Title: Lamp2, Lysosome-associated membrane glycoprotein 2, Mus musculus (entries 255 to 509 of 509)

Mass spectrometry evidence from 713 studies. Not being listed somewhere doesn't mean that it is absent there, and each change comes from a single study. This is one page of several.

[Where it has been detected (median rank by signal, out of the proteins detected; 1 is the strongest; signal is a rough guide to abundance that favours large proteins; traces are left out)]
  tail tendon; #1500 of 2300 (1 study)
  gastrocnemius muscle; #2000 of 4100 (3 studies, 1500 to 2100)
  heart left ventricle; #1900 of 3500 (4 studies, 1000 to 2200)
  retinal progenitor cells; #2200 of 4700 (1 study)
  mammary xenograft tumor (Homo sapiens with Mus musculus); #2900 of 8100 (1 study)
  spinal cord; #1900 of 3300 (3 studies, 1600 to 2200)
  cortical GFP-negative cells; #2100 of 3900 (2 studies, 1400 to 2700)
  primary neurons; #3200 of 9200 (1 study)
  hippocampus; #2400 of 5300 (21 studies, middle half 1800 to 2700)
  right ventricle; #2400 of 4900 (3 studies, 870 to 2600)
  nucleus accumbens; #2500 of 5400 (1 study)
  colon (Mus musculus with Citrobacter rodentium); #2300 of 4700 (1 study)
  quadriceps muscle; #2300 of 4700 (2 studies)
  cecum; #2200 of 4200 (1 study)
  CD4+ T cells; #2800 of 6600 (6 studies, 2400 to 3900)
  round spermatids; #2700 of 6100 (2 studies, 2400 to 3100)
  B cells; #2900 of 6800 (2 studies, 2400 to 3400)
  NSC-34 cells; #2800 of 6300 (1 study)
  thalamus; #3400 of 8800 (1 study)
  hypothalamus; #2900 of 6700 (4 studies, 1700 to 4100)
  CD8+ T cells; #2900 of 6700 (12 studies, middle half 2600 to 4100)
  gastruloids; #2500 of 5000 (1 study)
  bone marrow pro/pre-B cells; #2400 of 4200 (1 study)
  brain; #2800 of 6000 (27 studies, middle half 2200 to 3200)
  mIMCD-3 cells; #2600 of 5100 (2 studies, 2300 to 3000)
  cerebral cortex; #3000 of 6300 (11 studies, middle half 2100 to 3700)
  striatum; #3100 of 6700 (4 studies, 2500 to 4900)
  hippocampal CA pyramidal cell layer; #2300 of 3800 (1 study)
  neocortex; #2700 of 5100 (1 study)
  spermatocytes; #3200 of 7000 (1 study)
  Th2 cells; #3300 of 7200 (2 studies, 1800 to 4800)
  prefrontal cortex; #3100 of 6200 (3 studies, 3000 to 3500)
  T-cell blasts; #2600 of 4100 (1 study)
  dentate gyrus granule cell layer; #2600 of 3700 (1 study)
  Th17 cells; #3400 of 6000 (1 study)
  lymph node T cells; #3600 of 7000 (1 study)
  full-grown oocytes; #2900 of 4200 (1 study)
  B16-F10 cells; #4000 of 7400 (1 study)
  pancreatic cancer organoids; #3500 of 5100 (1 study)
  mini-oocytes; #3800 of 6000 (1 study)
  hippocampal graft (Homo sapiens with Mus musculus); #5100 of 7600 (1 study)

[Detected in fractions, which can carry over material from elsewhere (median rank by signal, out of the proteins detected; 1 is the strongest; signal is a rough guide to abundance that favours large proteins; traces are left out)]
  hepatic stellate cells, membranes; #38 of 3900 (1 study)
  GT1-7 cells, light organelle pellet; #64 of 3500 (1 study)
  bone marrow-derived macrophages, phagosomes; #58 of 2100 (1 study)
  dental epithelium, nucleus; #94 of 2000 (1 study)
  bone marrow, membranes; #240 of 8500 (1 study)
  small intestinal epithelial cells, membranes; #220 of 6400 (1 study)
  brain endothelial cells, extracellular vesicles; #200 of 4900 (1 study)
  brown adipocytes, mitochondria; #180 of 3200 (1 study)
  B16-F1 cells, extracellular vesicles; #120 of 1500 (1 study)
  C2C12 cells, cytoplasm; #270 of 6900 (1 study)
  testis, extracellular vesicles; #83 of 500 (1 study)
  mesothelial cells, membranes; #300 of 6000 (1 study)
  gonadal white adipocytes, culture medium; #330 of 6900 (1 study)
  3T3-J2 fibroblasts, culture medium; #130 of 1100 (1 study)
  Melan-A cells, extracellular vesicles; #120 of 830 (1 study)
  C2C12 myotubes, culture medium; #140 of 1200 (1 study)
  B16-F1R2 cells, extracellular vesicles; #160 of 1500 (1 study)
  9091 pancreatic cancer cells, culture medium; #220 of 2700 (1 study)
  B16-F10 cells, extracellular vesicles; #160 of 1400 (2 studies, 150 to 180)
  GT1-7 cells, mitochondria; #270 of 3400 (1 study)
  M1 myeloid leukemia cells, cell surface; #150 of 800 (1 study)
  mast cells, secretome; #100 of 340 (1 study)
  mast cell intracellular traps, secretome; #120 of 440 (1 study)
  blood serum, glycoprotein enrichment; #140 of 600 (1 study)
  brain, extracellular vesicles; #380 of 3700 (1 study)
  small intestinal epithelial cells, cytosol; #460 of 4900 (1 study)
  embryonic fibroblasts, cell surface; #160 of 570 (1 study)
  lung, extracellular vesicles; #360 of 2600 (1 study)
  embryonic fibroblasts, membranes; #420 of 3700 (1 study)
  embryonic stem cells, cell surface; #230 of 1000 (1 study)
  RAW264.7 cells, phagosomes; #400 of 2800 (1 study)
  dental epithelium, cytoplasm; #210 of 790 (1 study)
  iKras PDAC cells, RNA-bound proteins (OOPS interface); #360 of 2200 (1 study)
  liver, mitochondria; #370 of 2300 (4 studies, 140 to 460)
  MC3T3-E1 cells, matrix vesicles; #330 of 1600 (1 study)
  RAW264.7 cells, exosomes; #240 of 790 (1 study)
  hepatic stellate cells, cytosol; #490 of 3100 (1 study)
  RAW264.7 cells, extracellular vesicles; #270 of 930 (1 study)
  liver, membranes; #530 of 3500 (1 study)
  Tm1 cells, culture medium; #270 of 940 (1 study)
  cancer-associated fibroblasts, culture medium; #530 of 3400 (1 study)
  tail tendon, soluble fraction; #460 of 2600 (1 study)
  adipocytes, extracellular vesicles; #390 of 1800 (1 study)
  reprogrammed hepatocytes, culture medium; #400 of 1700 (1 study)
  E0771 LM2 cells, plasma membrane; #570 of 3300 (1 study)
  heart, membranes; #540 of 2700 (1 study)
  J774 macrophages, light membranes; #580 of 3100 (1 study)
  brain and spinal cord, myelin; #750 of 4400 (1 study)
  bone marrow neutrophils, neutrophil extracellular traps; #800 of 4600 (1 study)
  embryonic fibroblasts, chromatin gradient fraction 4; #520 of 1900 (1 study)
  cortical neurons, membranes; #540 of 1900 (1 study)
  MH-S cells, extracellular vesicles; #860 of 4300 (1 study)
  heart, mitochondria; #590 of 2000 (1 study)
  dermal microvascular endothelial cells, extracellular vesicles; #870 of 3300 (1 study)
  astrocytes, culture medium; #930 of 3400 (1 study)
  brain microvessels, microvascular fragments; #1600 of 9100 (1 study)
  C2C12 cells, nucleus; #1400 of 5800 (1 study)
  hippocampus, synaptosomes; #1900 of 8100 (1 study)
  bone marrow, cytoplasm; #1900 of 7300 (1 study)
  striatum, synaptosomes; #2000 of 7800 (1 study)
  cerebral cortex, synaptosomes; #2300 of 8100 (1 study)

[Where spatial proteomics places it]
  lysosome; E14TG2a cells
  plasma membrane; primary neurons

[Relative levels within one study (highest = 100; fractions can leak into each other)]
  left atrium 100, right atrium 77, left ventricle 50, right ventricle 42
  liver 100, kidney 65, brain 16
  intestinal crypt (Paneth cell-enriched) 100, intestinal villus 51, intestinal smooth muscle 34
  lung 100, kidney 29, spleen 22, thymus 5
  morula 100, blastocyst 78, 8-cell embryo 52, 4-cell embryo 33, down to late 1-cell embryo 12
  cultured microglia 100, BV-2 cells 26, microglia 9
  liver 100, kidney 91, brain 29
  liver 100, subcutaneous white adipose tissue 87, gonadal adipose tissue 79, bone marrow 57, down to lung 7
  paw skin 100, dorsal root ganglion 76, sciatic nerve 56, dorsal spinal cord 33
  fractions of 4T1 cells: motile vesicles 100, 2800 g pellet 32, blebbisomes 13, small extracellular vesicles 12, down to large extracellular vesicles 10

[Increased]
  3T3-L1 adipocytes differentiated in culture; Lactobacillus reuteri lysate vs untreated, day 8 of differentiation: 1.8× (n=4)
  mouse oocytes and preimplantation embryos; 8-cell embryo vs 4-cell embryo: 1.6× (n=3)
  secreted proteins in concentrated culture supernatant of mouse 9091 pancreatic cancer cells; trametinib plus nintedanib (3 days) vs untreated: 1.6× (n=3)
  secreted proteins in concentrated culture supernatant of mouse 9091 pancreatic cancer cells; trametinib plus nintedanib (7 days) vs untreated: 4× (n=3)
  aorta arch of adult male Ldlr-/- mice; high-fat diet vs normal chow diet: 3.9× (n=5)
  aorta segments of adult male Ldlr-/- mice; angiotensin II infusion vs saline: 2.3× (n=48)
  aorta of Ldlr-deficient mice; high-fat diet vs regular chow diet, 3 months: 2.7× (n=4)
  aorta of Ldlr-deficient mice; high-fat diet vs regular chow diet, 6 months: 4.5× (n=4)
  primary B cells from mouse lymph nodes; activated vs naive: 2.4× (n=3)
  CD19+ B cells sorted from lymph nodes of adult C57BL/6 mice; LPS and IL-4 (24 h) vs naive: 1.5× (n=3)
  B cells purified from lymph nodes of adult C57BL/6 mice; anti-CD40 (40 h) vs naive: 1.9× (n=3)
  B cells purified from lymph nodes of adult C57BL/6 mice; anti-CD40 + IL-4 (40 h) vs naive: 1.5× (n=3)
  B cells purified from lymph nodes of adult C57BL/6 mice; anti-IgM (40 h) vs naive: 2.3× (n=3)
  B cells purified from lymph nodes of adult C57BL/6 mice; anti-IgM + anti-CD40 (40 h) vs naive: 1.9× (n=3)
  B cells purified from lymph nodes of adult C57BL/6 mice; anti-IgM + anti-CD40 + IL-4 (40 h) vs naive: 1.8× (n=3)
  mouse Ba/F3 cells expressing FLT3-ITD with the insertion in the juxtamembrane domain; quizartinib (24 h) vs untreated: 1.9× (n=4)
  blastocysts from C57BL/6J female x PWK/PhJ male mice, cultured in vitro from 8-cell embryos vs full-grown oocytes of C57BL/6J female mice; blastocyst vs full-grown oocyte: 6.3× (n=2)
  cytoplasmic fraction of bone marrow cells from INR leukemic mice co-cultured with bone marrow endothelial cells; Compound 27 Elovl1 inhibitor (5 days) vs vehicle: 1.9× (n=3)
  membrane fraction of bone marrow cells from INR leukemic mice co-cultured with bone marrow endothelial cells; Compound 27 Elovl1 inhibitor (7 days) vs vehicle: 1.7× (n=3)
  conditioned medium (secretome) of cultured wild-type mouse bone marrow-derived macrophages; M1 polarisation vs M0, wild-type macrophages: 2.8× (n=4)
  bronchoalveolar lavage fluid of mice; mannose receptor knockout vs wild type, unchallenged: 4×
  crude mitochondrial fraction from brown adipose tissue of adult mice; cold (6 °C) for 3 days vs thermoneutrality (30 °C): 1.6× (n=3)
  crude mitochondrial fraction from brown adipose tissue of adult mice; cold (6 °C) for 7 days vs thermoneutrality (30 °C): 1.9× (n=3)
  primary CD4+ T cells from mice transduced with an empty vector; CD3/CD28 activation for 48 h vs non-stimulated, empty vector: 1.6× (n=4)
  CD8 T cells sorted from lymph nodes of P14 TCR-transgenic mice after in vitro peptide stimulation; PD184352 (2 uM) vs no inhibitor, both GP33-stimulated for 24 h: 1.7× (n=3)
  cerebrospinal fluid of 3-month-old C57BL/6J mice; pexidartinib (PLX3397) microglia depletion vs untreated control: 1.8× (n=9)
  colon of adult C57BL/6 mice; DSS-induced colitis vs healthy control: 2× (n=2)
  corpus callosum of mice; lysolecithin lesion at 7 dpi vs no injection: 2.7× (n=4)
  corpus callosum of mice; lysolecithin lesion at 14 dpi vs no injection: 2.3× (n=5)
  distal colon of mice; treated vs untreated: 1.6× (n=8)
  mouse embryonic fibroblasts and early iPSC colonies during reprogramming with Yamanaka factors; CYLD-deficient vs wild-type, day 3 of reprogramming: 3× (n=3)
  TRF2ts Trf2-/-;p53-/- mouse embryonic fibroblasts; LB100 vs control shRNA without drug, both after 3 h telomere uncapping at 37 °C: 1.5× (n=3)
  conditioned Opti-MEM medium (secretome) of doxycycline-induced Cas9 mouse embryonic fibroblasts; Dmxl1 and Dmxl2 double knockout vs control sgRNA: 3.5× (n=5)
  46C mouse embryonic stem cells; 2i + LIF medium vs serum + LIF medium: 1.7× (n=2)
  epididymal visceral white adipose tissue of mice; 8 weeks high-fat diet vs 8 weeks regular chow: 2.4× (n=5)
  epididymal visceral white adipose tissue of mice; 4 weeks high-fat diet then 4 weeks chow vs 8 weeks regular chow: 2.2× (n=5)
  mouse EPP2 pancreatic cancer cells with doxycycline-induced Cas9; Elp3 knockout vs control, both DMSO: 1.5× (n=5)
  mouse EPP2 pancreatic cancer cells with doxycycline-induced Cas9; Elp3 knockout vs control, both with 50 nM rapamycin: 1.9× (n=5)
  mouse EPP2 pancreatic cancer cells with doxycycline-induced Cas9; 50 nM rapamycin (40 h) vs DMSO in Ctu1 knockout cells: 1.9× (n=5)
  mouse EPP2 pancreatic cancer cells with doxycycline-induced Cas9; 50 nM rapamycin (40 h) vs DMSO in Elp3 knockout cells: 1.8× (n=5)
  forepaws of mice; RDEB vs wild type, 10 weeks old: 2.6× (n=3)
  mouse embryonic stem cell-derived gastruloids; 96 h vs 0 h: 2× (n=3)
  mouse embryonic stem cell-derived gastruloids; 120 h vs 0 h: 2.6× (n=3)
  mouse embryonic stem cell-derived gastruloids; 72 h vs 0 h: 1.7× (n=3)
  heart tissue of mice; heterozygous Chchd10 mutant knock-in vs wild type: 1.4× (n=4)
  conditioned medium (secretome) of cultured wild-type mouse hepatocytes; TGFB1 vs untreated, in wild-type hepatocytes: quantified only in WT TGFB1 (n=4)
  neutrophils differentiated from mouse Hoxb8 cells for 4 days vs mouse Hoxb8 cell-derived progenitors, before differentiation; day 4 neutrophils vs day 0 progenitors, control cells: 7.3× (n=3)
  immortalized bone-marrow-derived macrophages from mice; Pam3CSK4 priming then transfected Kdo2-lipid A vs untreated: 1.5× (n=3)
  intestinal epithelial cells isolated from the colon of mice; wild-type Citrobacter rodentium infection vs uninfected: 1.4× (n=2)
  extracellular vesicles from J774 mouse macrophage cultures; Coxiella burnetii infection vs uninfected: 2.5×
  cultured mouse keratinocytes co-cultured with dermal fibroblasts; Foxn1 overexpression vs GFP control, both in normoxia: 1.6×
  kidney of adult mice; unilateral ureteral obstruction vs sham operation: 2× (n=5)
  Slc33a1 knockout KPK mouse lung cancer cells; Slc33a1 knockout with empty vector vs Slc33a1 cDNA add-back: 1.3× (n=3)
  whole lenses of postnatal day 1 C57BL/6J mice; K6W-Ub transgenic vs wild type, at postnatal day 1: 1.5× (n=3)
  liver of adult male B6129SF1/J mice; Western diet with sugar water vs low-fat control diet: 3.4× (n=10)
  lung of adult male C57BL/6 mice; LPS plus insulin vs saline control: 1.5× (n=3)
  lung tissue of mice; bleomycin-induced fibrosis at day 28 vs healthy day 0: 1.6× (n=4)
  lung tissue of mice; bleomycin vs saline, in Vcan heterozygous mice: 1.8× (n=3)
  quiescent primary lung fibroblasts from mice, grown to confluence in culture; 450 mOsm/l medium vs 350 mOsm/l control, both at 37 °C: 1.8× (n=2)
  quiescent primary lung fibroblasts from mice, grown to confluence in culture; 32 °C vs 37 °C, both in 350 mOsm/l medium: 1.4× (n=2)
  cultured primary mouse mast cells; IgE and IL-4 vs untreated: 1.9× (n=4)
  mouse embryonic fibroblast (MEF) cells; osmotic stress (sucrose 450 mosm/L, 24 h) vs control medium, both mock transfected: 2.1× (n=5)
  mouse embryonic fibroblast (MEF) cells; osmotic stress (sucrose 450 mosm/L, 24 h) vs control medium, both Bpgm knockdown: 3.2× (n=5)
  acutely isolated (CD11b MACS) microglia from mice; Cln3Δex7/8 homozygous vs control, at 3 months of age: 1.5× (n=5)
  acutely isolated (CD11b MACS) microglia from mice; Cln3Δex7/8 homozygous vs control, at 12 months of age: 2.1× (n=4)
  mouse oocytes and preimplantation embryos; morula vs 8-cell embryo: 1.7× (n=3)
  pancreatic islets of female mice; beta-cell Vps41 knockout vs floxed control: 1.7× (n=3)
  primary myoblasts isolated from mouse gastrocnemius muscle and expanded in culture; ERK inhibitor (24 h) vs DMSO: 1.5× (n=3)
  proximal colon of mice; treated vs untreated: 1.6× (n=8)
  phagosomes isolated from RAW264.7 mouse macrophages; IFN-γ activation vs resting: 4× (n=3)
  retinas of young adult C57BL/6J mice raised in the dark until P28 then in cyclic light; rd10 retinal degeneration vs wild type: 2.3× (n=6)
  right ventricle of mice; Pkp2 conditional knockout vs control: 1.3× (n=5)
  sorted male germ cells from mouse testis; round spermatids vs late diplotene spermatocytes: 4.4× (n=3)
  tibialis anterior skeletal muscle of adult mice; p300/CBP double knockout (day 5) vs wild type: 1.5× (n=3)
  sorted male germ cells from mouse testis; zygotene vs leptotene spermatocytes: 4.7× (n=3)
  synaptic membrane fraction from striatum of mice; glutamatergic neuron-specific Fbxo7 knockout vs wild type: 1.6× (n=3)
  testis of 11-month-old male mice; human aromatase overexpression (AROM+) vs wild type: 2.5× (n=3)

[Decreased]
  conditioned medium of lethally irradiated mouse 3T3-J2 fibroblast feeder cells; low-quality vs standard-quality feeder layer, medium at 6 h: 4× (n=3)
  conditioned medium of lethally irradiated mouse 3T3-J2 fibroblast feeder cells; low-quality vs standard-quality feeder layer, medium at 16 h: 1.9× (n=3)
  blood plasma of haptoglobin-knockout mice; 5 days after Trypanosoma brucei brucei infection vs before infection, in haptoglobin-knockout mice: 2× (n=4)
  bronchoalveolar lavage fluid of mice; LPS (48 h) vs unchallenged, mannose receptor knockout mice: 3.5×
  anti-CD3-activated CD8 T cells from spleens of OT-I/Cas9 mice, expanded in culture; Tmed10 knockout vs non-targeting control sgRNA: 1.6× (n=6)
  astrocytes cultured from postnatal cerebral cortex of C57BL/6J mice; EGF + bFGF vs bFGF alone (10-day culture): 1.6× (n=4)
  mouse embryonic fibroblasts and early iPSC colonies during reprogramming with Yamanaka factors; day 3 vs day 0 of reprogramming, wild-type: 1.6× (n=3)
  mouse embryonic stem cells (E14TG2a) differentiated towards epiblast-like cells; 24 h of epiblast-like cell induction vs untreated: 2.6× (n=4)
  mouse embryonic stem cells (E14TG2a) differentiated towards epiblast-like cells; 48 h of epiblast-like cell induction vs untreated: 2.5× (n=4)
  mouse embryonic stem cells (E14TG2a) differentiated towards epiblast-like cells; 72 h of epiblast-like cell induction vs untreated: 1.9× (n=4)
  mouse E14Tg2a embryonic stem cells; serum/LIF steady state vs 2iL ground state: 2.5× (n=3)
  mouse E14Tg2a embryonic stem cells; epiblast-like stem cells (72 h) vs 2iL ground state: 6.9× (n=3)
  mouse E14Tg2a embryonic stem cells; 2iL to serum/LIF for 1 day vs 2iL: 4.9× (n=3)
  mouse E14Tg2a embryonic stem cells; 2iL to serum/LIF for 3 days vs 2iL: 4.7× (n=3); this study has 2 more such comparisons
  female 1.8 XX mouse embryonic stem cells; XO vs XX wild type: 1.6× (n=6)
  RNA-crosslinked protein interface fraction (OOPS) of mouse iKras pancreatic ductal adenocarcinoma cells; Kras G12D induction (doxycycline 24 h) vs uninduced: 1.5× (n=6)
  mitochondria isolated from liver of adult C3H/HeJ mice; DEN-induced tumor vs saline-treated liver: 2.6× (n=8)
  allograft tumors of mouse melanoma cells grown in C57BL/6 mice; Ndufs4 knockout vs non-targeting control: 1.8× (n=4)
  purified monocytic myeloid-derived suppressor cells differentiated ex vivo from bone marrow of C57BL/6 mice vs ex vivo differentiated bone marrow-derived myeloid cells of C57BL/6 mice cultured in B16F0-MCSF conditioned medium; monocytic MDSC vs TAM: 2.7× (n=3)
  oocytes isolated from mouse ovaries; postnatal day 5 vs day 2: 2× (n=6)
  oocytes isolated from mouse ovaries; postnatal day 10 vs day 5: 1.7× (n=6)
  conditioned medium of cultured pancreatic cancer cells derived from KPCP mouse tumors; BB94 vs DMSO: 1.7× (n=3)
  primary hepatocytes isolated from liver of adult male C57BL/6NTac mice and 2D-cultured vs liver of adult male C57BL/6NTac mice; 24 h 2D culture of primary hepatocytes vs whole liver: 1.8× (n=8)
  sorted male germ cells from mouse testis; early diplotene vs late pachytene spermatocytes: 3× (n=3)

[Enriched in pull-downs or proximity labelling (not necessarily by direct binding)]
  streptavidin pull-downs of V5-FZD4-BioID from mouse bEnd.3 brain endothelial cells vs streptavidin pull-downs of GFP-BioID from mouse bEnd.3 brain endothelial cells; FZD4-BioID pull-down vs GFP-BioID pull-down: 3.9× (n=2)
  anti-HA pull-downs from immortalized mouse embryonic fibroblasts; LysoTag lysosome IP vs mock IP, wild-type VPS35: 32× (n=6)
  anti-HA pull-downs from immortalized mouse embryonic fibroblasts; LysoTag lysosome IP vs mock IP, VPS35 D620N: 35× (n=6)
  anti-HA pull-downs from homozygous VPS35 D620N knock-in mouse embryonic fibroblasts; LysoTag lysosome IP vs mock IP: 17× (n=6)
  lysosomal immunoprecipitates from doxycycline-inducible Cas9 mouse embryonic fibroblasts expressing TMEM192 tags; TMEM192-3xHA Lyso-IP vs TMEM192-2xFlag control IP: 4.1× (n=4)
  phagosome lumen proximity-labeling pull-downs from immortalized mouse bone marrow-derived macrophages; HRP-coated bead phagosome labeling vs BSA-coated bead (no HRP) control: quantified only in HRP bead (n=3)
  phagosome lumen proximity-labeling pull-downs from immortalized mouse bone marrow-derived macrophages; HRP-coated E. coli phagosome labeling vs unlabeled E. coli control: quantified only in HRP E. coli (n=3)
  lysosome immunoprecipitates from liver of adult mice; LysoTag (L+) lysosome IP vs control (L-) IP: 99× (n=3)
  anti-HA lysosome immunoprecipitates from mouse Neuro-2a neuroblastoma cells; TMEM192-3xHA anti-HA LysoIP vs untagged background, cells without human APOE: 24× (n=3)
  anti-HA lysosome immunoprecipitates from mouse Neuro-2a neuroblastoma cells; TMEM192-3xHA anti-HA LysoIP vs untagged background, cells expressing human APOE3: 53× (n=3)
  anti-HA lysosome immunoprecipitates from mouse Neuro-2a neuroblastoma cells; TMEM192-3xHA anti-HA LysoIP vs untagged background, cells expressing human APOE4: 81× (n=3)
  streptavidin pull-downs of TurboID-biotinylated proteins from mouse N2a neuroblastoma cells stably expressing TurboID, labelled with 50 µM biotin for 30 min; BIN1 isoform 1-TurboID vs cytosolic TurboID proximity labeling: 5.3× (n=3)

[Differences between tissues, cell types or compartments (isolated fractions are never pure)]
  extracellular vesicles from mouse 4T1 breast cancer cells; MoVes vs small EVs: 9× higher (n=3)
  extracellular vesicles from mouse 4T1 breast cancer cells; MoVes vs large EVs: 8.5× higher (n=3)
  Mus musculus; brain capillary fraction vs whole brain lysate: 5.8× higher (n=4)
  Mus musculus; isolated brain endothelial cells vs full brain tissue: 3.9× higher (n=4)
  Mus musculus; cTECs vs mTECs: 2.2× higher (n=3)
  Mus musculus; dorsal spinal cord vs dorsal root ganglia: 2.2× lower (n=6)
  FACS-sorted cells from mouse embryonic stem cell-derived gastruloids; BFP-positive vs reporter-negative cells: 1.6× lower (n=3)
  FACS-sorted cells from mouse embryonic stem cell-derived gastruloids; RFP-positive vs reporter-negative cells: 1.7× higher (n=3)
  laser-capture microdissected regions of mouse small intestine; crypt region (Paneth cell-enriched) vs villi: 1.9× higher (n=3)
  laser-capture microdissected regions of mouse small intestine; crypt region (Paneth cell-enriched) vs smooth muscle: 3.1× higher (n=3)
  Mus musculus; kidney vs brain: 3.9× higher (n=2)
  Mus musculus; kidney vs brain: 3.1× higher (n=2)
  heart tissue of mice; left atrium vs left ventricle: 2× higher (n=3)
  hepatocytes sorted by CD73 and E-cadherin from mouse liver; lobule layer 8 vs lobule layer 1: 1.5× lower (n=5)
  Mus musculus; liver vs brain: 6.1× higher (n=2)
  Mus musculus; liver vs brain: 3.4× higher (n=2)
  Mus musculus; lung vs kidney: 2.9× higher (n=3)
  Mus musculus nuclear extract; lung vs liver, ZT10: 2.2× lower (n=3)
  Mus musculus; sorted mast cells vs total peritoneal exudate cells: 2.2× higher (n=6)
  Mus musculus; podocytes vs endothelial cells: 1.7× higher (n=5)
  Mus musculus; preCFU-E vs preMegE, both wild type: 1.9× lower (n=3)
  heart tissue of mice; right atrium vs right ventricle: 1.8× higher (n=3)
  Mus musculus T-cell blasts; TIS vs parental cell lysate: 1.9× higher (n=3)
  Mus musculus T-cell blasts; exosomes vs parental cell lysate: 7.7× higher (n=3)
  Mus musculus T-cell blasts; TIS vs parental cell lysate: 5.7× higher (n=3)
  Mus musculus T-cell blasts; exosomes vs parental cell lysate: 3.6× higher (n=3)
  Mus musculus; thymus vs spleen: 4.4× lower (n=3)

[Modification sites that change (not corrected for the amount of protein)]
  T192 O-GalNAc glycosylation (P17047): submandibular gland of six-month-old female mice; Galnt3 knockout vs wild type: 1.5× lower (n=2)